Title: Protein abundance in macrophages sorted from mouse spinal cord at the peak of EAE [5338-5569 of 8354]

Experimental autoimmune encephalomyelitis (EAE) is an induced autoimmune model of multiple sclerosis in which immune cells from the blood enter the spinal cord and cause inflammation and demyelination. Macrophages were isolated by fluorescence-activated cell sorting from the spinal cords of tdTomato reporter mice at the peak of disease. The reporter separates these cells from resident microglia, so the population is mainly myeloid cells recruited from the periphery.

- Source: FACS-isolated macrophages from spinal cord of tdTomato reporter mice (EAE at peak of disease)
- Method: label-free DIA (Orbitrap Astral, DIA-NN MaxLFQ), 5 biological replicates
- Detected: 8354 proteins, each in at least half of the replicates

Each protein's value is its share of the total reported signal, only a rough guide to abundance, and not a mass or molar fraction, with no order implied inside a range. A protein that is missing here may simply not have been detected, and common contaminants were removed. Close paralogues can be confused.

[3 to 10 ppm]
Gene	Accession	Protein
Abca2	P41234	ATP-binding cassette sub-family A member 2
Abcc5	Q9R1X5	ATP-binding cassette sub-family C member 5
Abcg2	Q7TMS5	Broad substrate specificity ATP-binding cassette transporter ABCG2
Abhd17a	Q99JW1	Alpha/beta hydrolase domain-containing protein 17A
Acsl3	Q9CZW4	Fatty acid CoA ligase Acsl3
Acss2	Q9QXG4	Acetyl-coenzyme A synthetase, cytoplasmic
Actr8	Q8R2S9	Actin-related protein 8
Aff1	O88573	AF4/FMR2 family member 1
Ahsa2	Q8N9S3	Activator of 90 kDa heat shock protein ATPase homolog 2
Akap7	Q7TN79	A-kinase anchor protein 7 isoform gamma
Akna	Q80VW7	Microtubule organization protein AKNA
Alas1	Q8VC19	5-aminolevulinate synthase, non-specific, mitochondrial
Alg12	Q8VDB2	Dol-P-Man:Man(7)GlcNAc(2)-PP-Dol alpha-1,6-mannosyltransferase
Alg14	Q9D081	UDP-N-acetylglucosamine transferase subunit ALG14
Alg3	Q8K2A8	Dol-P-Man:Man(5)GlcNAc(2)-PP-Dol alpha-1,3-mannosyltransferase
Alpl	P09242	Alkaline phosphatase, tissue-nonspecific isozyme
Amacr	O09174	Alpha-methylacyl-CoA racemase
Ankrd28	Q505D1	Serine/threonine-protein phosphatase 6 regulatory ankyrin repeat subunit A
Arhgap11a	Q80Y19	Rho GTPase-activating protein 11A
Arhgap22	Q8BL80	Rho GTPase-activating protein 22
Arhgef18	Q6P9R4	Rho guanine nucleotide exchange factor 18
Armc6	Q8BNU0	Armadillo repeat-containing protein 6
Atg12	Q9CQY1	Ubiquitin-like protein ATG12
Atpaf1	Q811I0	ATP synthase mitochondrial F1 complex assembly factor 1
Atxn2	O70305	Ataxin-2
Bcl2l11	O54918	Bcl-2-like protein 11
Btd	Q8CIF4	Biotinidase
Bud13	Q8R149	BUD13 homolog
C1galt1	Q9JJ06	Glycoprotein-N-acetylgalactosamine 3-beta-galactosyltransferase 1
Calb2	Q08331	Calretinin
Calcrl	Q9R1W5	Calcitonin gene-related peptide type 1 receptor
Camkk2	Q8C078	Calcium/calmodulin-dependent protein kinase kinase 2
Capn5	O08688	Calpain-5
Carhsp1	Q9CR86	Calcium-regulated heat stable protein 1
Ccdc117	Q6PB51	Coiled-coil domain-containing protein 117
Ccdc186	Q8C9S4	Coiled-coil domain-containing protein 186
Ccnt2	Q7TQK0	Cyclin-T2
Cd34	Q64314	Hematopoietic progenitor cell antigen CD34
Cd69	P37217	Early activation antigen CD69
Cdk17	Q8K0D0	Cyclin-dependent kinase 17
Cerk	Q8K4Q7	Ceramide kinase
Chchd2	Q9D1L0	Coiled-coil-helix-coiled-coil-helix domain-containing protein 2
Chchd6	Q91VN4	MICOS complex subunit Mic25
Chmp1b2	Q9CQD4	Charged multivesicular body protein 1B2
Chmp7	Q8R1T1	Charged multivesicular body protein 7
Chst11	Q9JME2	Carbohydrate sulfotransferase 11
Cmtm3	Q99LJ5	CKLF-like MARVEL transmembrane domain-containing protein 3
Cnot2	Q8C5L3	CCR4-NOT transcription complex subunit 2
Col4a5	Q63ZW6	Collagen alpha-5(IV) chain
Coq7	P97478	NADPH-dependent 3-demethoxyubiquinone 3-hydroxylase, mitochondrial
Coq8a	Q60936	Atypical kinase COQ8A, mitochondrial
Csgalnact2	Q8C1F4	Chondroitin sulfate N-acetylgalactosaminyltransferase 2
Dapk1	Q80YE7	Death-associated protein kinase 1
Dcaf1	Q80TR8	DDB1- and CUL4-associated factor 1
Ddah1	Q9CWS0	N(G),N(G)-dimethylarginine dimethylaminohydrolase 1
Dennd1c	Q8CFK6	DENN domain-containing protein 1C
Dhodh	O35435	Dihydroorotate dehydrogenase (quinone), mitochondrial
Dhrs11	Q3U0B3	Dehydrogenase/reductase SDR family member 11
Diablo	Q9JIQ3	Diablo IAP-binding mitochondrial protein
Dnaaf5	B9EJR8	Dynein axonemal assembly factor 5
Dnajb12	Q9QYI4	DnaJ homolog subfamily B member 12
Dnajc19	Q9CQV7	Mitochondrial import inner membrane translocase subunit TIM14
Dph7	Q9CYU6	Diphthine methyltransferase
Dpy19l4	A2AJQ3	Probable C-mannosyltransferase DPY19L4
Dvl2	Q60838	Segment polarity protein dishevelled homolog DVL-2
Dynlt3	P56387	Dynein light chain Tctex-type 3
Elf2	Q9JHC9	ETS-related transcription factor Elf-2
Entpd5	Q9WUZ9	Ectonucleoside triphosphate diphosphohydrolase 5
Ercc2	O08811	General transcription and DNA repair factor IIH helicase subunit XPD
Ercc5	P35689	DNA excision repair protein ERCC-5
Esr1	P19785	Estrogen receptor
Ezh1	P70351	Histone-lysine N-methyltransferase EZH1
Fabp4	P04117	Fatty acid-binding protein, adipocyte
Fbxo28	Q8BIG4	F-box only protein 28
Fbxo45	Q8K3B1	F-box/SPRY domain-containing protein 1
Fbxo46	Q8BG80	F-box only protein 46
Fgd4	Q91ZT5	FYVE, RhoGEF and PH domain-containing protein 4
Fgg	Q8VCM7	Fibrinogen gamma chain
Flcn	Q8QZS3	Folliculin
Gas2l1	Q8JZP9	GAS2-like protein 1
Gna12	P27600	Guanine nucleotide-binding protein subunit alpha-12
Gpatch11	Q3UFS4	G patch domain-containing protein 11
Gtf2h1	Q9DBA9	General transcription factor IIH subunit 1
Gtf2h4	O70422	General transcription factor IIH subunit 4
Gtpbp10	Q8K013	GTP-binding protein 10
Hcfc2	Q9D968	Host cell factor 2
Hdac4	Q6NZM9	Histone deacetylase 4
Hddc2	Q3SXD3	5'-deoxynucleotidase HDDC2
Hnmt	Q91VF2	Histamine N-methyltransferase
Hook2	Q7TMK6	Protein Hook homolog 2
Hopx	Q8R1H0	Homeodomain-only protein
Hsd17b7	O88736	3-keto-steroid reductase/17-beta-hydroxysteroid dehydrogenase 7
Icmt	Q9EQK7	Protein-S-isoprenylcysteine O-methyltransferase
Ift140	E9PY46	Intraflagellar transport protein 140 homolog
Ikbip	Q9DBZ1	Inhibitor of nuclear factor kappa-B kinase-interacting protein
Ikbkg	O88522	NF-kappa-B essential modulator
Irf2	P23906	Interferon regulatory factor 2
Isoc2b	Q9DCC7	Isochorismatase domain-containing protein 2B
Itfg2	Q91WI7	KICSTOR complex protein ITFG2
Itih1	Q61702	Inter-alpha-trypsin inhibitor heavy chain H1
Kansl3	A2RSY1	KAT8 regulatory NSL complex subunit 3
Kctd21	Q3URF8	BTB/POZ domain-containing protein KCTD21
Kiaa0319l	Q8K135	Dyslexia-associated protein KIAA0319-like protein
Kif11	Q6P9P6	Kinesin-like protein KIF11
Kif1c	O35071	Kinesin-like protein KIF1C
Kit	P05532	Mast/stem cell growth factor receptor Kit
Kmt2b	O08550	Histone-lysine N-methyltransferase 2B
Kmt5c	Q6Q783	Histone-lysine N-methyltransferase KMT5C
Ldlr	P35951	Low-density lipoprotein receptor
Lrrc8d	Q8BGR2	Volume-regulated anion channel subunit LRRC8D
LRWD1	Q8BUI3	Leucine-rich repeat and WD repeat-containing protein 1
Lsm1	Q8VC85	U6 snRNA-associated Sm-like protein LSm1
Lsm10	Q8QZX5	U7 snRNA-associated Sm-like protein LSm10
Ly9	Q01965	T-lymphocyte surface antigen Ly-9
Man2a2	Q8BRK9	Alpha-mannosidase 2x
Map4k5	Q8BPM2	Mitogen-activated protein kinase kinase kinase kinase 5
Mark3	Q03141	MAP/microtubule affinity-regulating kinase 3
Mcub	Q810S1	Calcium uniporter regulatory subunit MCUb, mitochondrial
Mdp1	Q9D967	Magnesium-dependent phosphatase 1
Med15	Q924H2	Mediator of RNA polymerase II transcription subunit 15
Med18	Q9CZ82	Mediator of RNA polymerase II transcription subunit 18
Mettl3	Q8C3P7	N(6)-adenosine-methyltransferase catalytic subunit METTL3
Mgat5	Q8R4G6	Alpha-1,6-mannosylglycoprotein 6-beta-N-acetylglucosaminyltransferase A
Mgme1	Q9CXC3	Mitochondrial genome maintenance exonuclease 1
Minpp1	Q9Z2L6	Multiple inositol polyphosphate phosphatase 1
Mix23	Q8R3Q6	Protein MIX23
Mrfap1	Q9CQL7	MORF4 family-associated protein 1
Mrpl17	Q9D8P4	Large ribosomal subunit protein bL17m
Mrpl30	Q9D7N6	Large ribosomal subunit protein uL30m
Mrps10	Q80ZK0	Small ribosomal subunit protein uS10m
Mrps14	Q9CR88	Small ribosomal subunit protein uS14m
Mtmr10	Q7TPM9	Myotubularin-related protein 10
Myh10	Q61879	Myosin-10
Myo9a	Q8C170	Unconventional myosin-IXa
Nbn	Q9R207	Nibrin
Ndufaf3	Q9JKL4	NADH dehydrogenase [ubiquinone] 1 alpha subcomplex assembly factor 3
Ndufaf4	Q9D1H6	NADH dehydrogenase [ubiquinone] 1 alpha subcomplex assembly factor 4
Ndufb7	Q9CR61	NADH dehydrogenase [ubiquinone] 1 beta subcomplex subunit 7
Nfyb	P63139	Nuclear transcription factor Y subunit beta
Nkap	Q9D0F4	NF-kappa-B-activating protein
Nufip2	Q5F2E7	FMR1-interacting protein NUFIP2
Ormdl3	Q9CPZ6	ORM1-like protein 3
Pde2a	Q922S4	cGMP-dependent 3',5'-cyclic phosphodiesterase
Pfdn5	Q9WU28	Prefoldin subunit 5
Pgghg	Q8BP56	Protein-glucosylgalactosylhydroxylysine glucosidase
Phka2	Q8BWJ3	Phosphorylase b kinase regulatory subunit alpha, liver isoform
Piezo1	E2JF22	Piezo-type mechanosensitive ion channel component 1
Pik3r2	O08908	Phosphatidylinositol 3-kinase regulatory subunit beta
Plekhm1	Q7TSI1	Pleckstrin homology domain-containing family M member 1
Plpp1	Q61469	Phospholipid phosphatase 1
Ppfibp1	Q8C8U0	Liprin-beta-1
Ppie	Q9QZH3	Peptidyl-prolyl cis-trans isomerase E
Prdm10	Q3UTQ7	PR domain zinc finger protein 10
Prmt9	Q3U3W5	Protein arginine N-methyltransferase 9
Ptcd2	Q8R3K3	Pentatricopeptide repeat-containing protein 2, mitochondrial
Ptdss2	Q9Z1X2	Phosphatidylserine synthase 2
Qpctl	Q8BH73	Glutaminyl-peptide cyclotransferase-like protein
Ramac	Q9CQY2	RNA guanine-N7 methyltransferase activating subunit
Rapgef2	Q8CHG7	Rap guanine nucleotide exchange factor 2
Relch	Q148V7	RAB11-binding protein RELCH
Rft1	Q8C3B8	Man(5)GlcNAc(2)-PP-dolichol translocation protein RFT1
Rhoq	Q8R527	Rho-related GTP-binding protein RhoQ
Ric1	Q69ZJ7	Guanine nucleotide exchange factor subunit RIC1
Rif1	Q6PR54	Telomere-associated protein RIF1
Riok1	Q922Q2	Serine/threonine-protein kinase RIO1
Ripor2	Q80U16	Rho family-interacting cell polarization regulator 2
Rit1	P70426	GTP-binding protein Rit1
Rmp24	Q5XFZ0	UPF0711 protein C18orf21 homolog
Rnf123	Q5XPI3	E3 ubiquitin-protein ligase RNF123
Romo1	P60603	Reactive oxygen species modulator 1
rp9	P97762	Retinitis pigmentosa 9 protein homolog
Rps6kb2	Q9Z1M4	Ribosomal protein S6 kinase beta-2
Rrp8	Q9DB85	Ribosomal RNA-processing protein 8
Rsrp1	Q3UC65	Arginine/serine-rich protein 1
Rufy2	Q8R4C2	RUN and FYVE domain-containing protein 2
Runx2	Q08775	Runt-related transcription factor 2
Rusf1	Q91W34	RUS family member 1
Rxra	P28700	Retinoic acid receptor RXR-alpha
Scamp5	Q9JKD3	Secretory carrier-associated membrane protein 5
Sec14l1	A8Y5H7	SEC14-like protein 1
Serpina1d	Q00897	Alpha-1-antitrypsin 1-4
Serpinf2	Q61247	Alpha-2-antiplasmin
Sh3glb2	Q8R3V5	Endophilin-B2
Siae	P70665	Sialate O-acetylesterase
Slc25a33	Q3TZX3	Solute carrier family 25 member 33
Slc25a37	Q920G8	Mitoferrin-1
Slc35b1	P97858	Solute carrier family 35 member B1
Slc35c2	Q8VCX2	Solute carrier family 35 member C2
Slc49a4	Q8BFQ6	Solute carrier family 49 member 4
Slc8b1	Q925Q3	Mitochondrial sodium/calcium exchanger protein
Slc9a8	Q8R4D1	Sodium/hydrogen exchanger 8
Smg6	P61406	Telomerase-binding protein EST1A
Smndc1	Q8BGT7	Survival of motor neuron-related-splicing factor 30
Sncg	Q9Z0F7	Gamma-synuclein
Sra1	Q80VJ2	Steroid receptor RNA activator 1
Stk25	Q9Z2W1	Serine/threonine-protein kinase 25
Sv2a	Q9JIS5	Synaptic vesicle glycoprotein 2A
Syt2	P46097	Synaptotagmin-2
Tbc1d23	Q8K0F1	TBC1 domain family member 23
Tbc1d24	Q3UUG6	TBC1 domain family member 24
Tceanc2	Q8R2M0	Transcription elongation factor A N-terminal and central domain-containing protein 2
Tcp11l1	Q8BTG3	T-complex protein 11-like protein 1
Tdrkh	Q80VL1	Tudor and KH domain-containing protein
Tent2	Q91YI6	Poly(A) RNA polymerase GLD2
Tex261	Q62302	Protein TEX261
Thap11	Q9JJD0	THAP domain-containing protein 11
Them4	Q3UUI3	Acyl-coenzyme A thioesterase THEM4
Thtpa	Q8JZL3	Thiamine-triphosphatase
Timm22	Q9CQ85	Mitochondrial import inner membrane translocase subunit Tim22
Timm9	Q9WV98	Mitochondrial import inner membrane translocase subunit Tim9
Tmem186	Q9CR76	Transmembrane protein 186
Tmem38b	Q9DAV9	Trimeric intracellular cation channel type B
Tnpo2	Q99LG2	Transportin-2
Tpcn2	Q8BWC0	Two pore channel protein 2
Trappc6a	Q78XR0	Trafficking protein particle complex subunit 6A
Trmt10c	Q3UFY8	tRNA methyltransferase 10 homolog C
Trnau1ap	Q80VC6	tRNA selenocysteine 1-associated protein 1
Trps1	Q925H1	Zinc finger transcription factor Trps1
Ttc1	Q91Z38	Tetratricopeptide repeat protein 1
Tut4	B2RX14	Terminal uridylyltransferase 4
Txn2	P97493	Thioredoxin, mitochondrial
Txndc11	Q8K2W3	Thioredoxin domain-containing protein 11
Tyw5	A2RSX7	tRNA wybutosine-synthesizing protein 5
Uhrf1	Q8VDF2	E3 ubiquitin-protein ligase UHRF1
Wdr76	A6PWY4	WD repeat-containing protein 76
Wwp1	Q8BZZ3	NEDD4-like E3 ubiquitin-protein ligase WWP1
Xrcc4	Q924T3	DNA repair protein XRCC4
Xxylt1	Q3U4G3	Xyloside xylosyltransferase 1
Zbtb7a	O88939	Zinc finger and BTB domain-containing protein 7A
Zfand6	Q9DCH6	AN1-type zinc finger protein 6
Zfyve27	Q3TXX3	Protrudin
Zwilch	Q8R060	Protein zwilch homolog